# yurQ (Uncharacterized protein YurQ) in Bacillus subtilis

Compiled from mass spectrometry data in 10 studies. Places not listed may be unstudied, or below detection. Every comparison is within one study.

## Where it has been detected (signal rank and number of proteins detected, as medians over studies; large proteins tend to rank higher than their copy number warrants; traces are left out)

• spores and germinating cells	#280 of 1500 (1 study)
• spores	#460 of 1500 (2 studies, 430 to 480)
• cultured cells	#630 of 1700 (6 studies, 260 to 830)
• pellicle biofilm	#1100 of 2500 (1 study)

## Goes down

• Bacillus subtilis cultures grown in LB medium at 37 °C; 30 min at 54 °C vs before heat shock, wild type: 4.1x (n=3)
• Bacillus subtilis cultures grown in LB medium at 37 °C; 60 min at 54 °C vs before heat shock, wild type: 6.1x (n=3)
• Bacillus subtilis cultures grown in LB medium at 37 °C; 15 min at 54 °C vs before heat shock, ymcA deletion: 3.3x (n=3)
• Bacillus subtilis cultures grown in LB medium at 37 °C; 30 min at 54 °C vs before heat shock, ymcA deletion: 4.3x (n=3)
• Bacillus subtilis cultures grown in LB medium at 37 °C; 60 min at 54 °C vs before heat shock, ymcA deletion: 6x (n=3)
• Bacillus subtilis 168 cells grown in LB; transition phase vs late exponential phase, wild type: 2.2x (n=4)
• pellicle biofilm of Bacillus subtilis NCIB 3610; 20 h vs 8 h of biofilm growth: 2.8x (n=3)
• pellicle biofilm of Bacillus subtilis NCIB 3610; 32 h vs 8 h of biofilm growth: 2.9x (n=3)